**alpha-2-HS-glycoprotein (XP_005652426.1) in Sus scrofa**

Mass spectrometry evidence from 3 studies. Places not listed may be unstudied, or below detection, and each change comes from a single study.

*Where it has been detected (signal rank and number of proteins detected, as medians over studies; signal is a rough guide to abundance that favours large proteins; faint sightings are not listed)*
mandibular alveolar bone	#23 of 400 (1 study)
maxillary alveolar bone	#31 of 430 (1 study)
skeletal muscle (thigh)	#65 of 1700 (1 study)
skeletal muscle (upper arm)	#66 of 1600 (1 study)
skeletal muscle	#94 of 1800 (2 studies, 92 to 97)
heart	#140 of 1300 (2 studies, 47 to 240)
triceps brachii muscle	#160 of 950 (1 study)
biceps femoris muscle	#200 of 910 (1 study)

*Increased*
skeletal muscle of domestic pigs; DMD exon 52 deletion vs wild type, younger than 1 week: 2.6× (n=4)
skeletal muscle of domestic pigs; DMD exon 52 deletion vs wild type, 4 months old: 2.3× (n=4)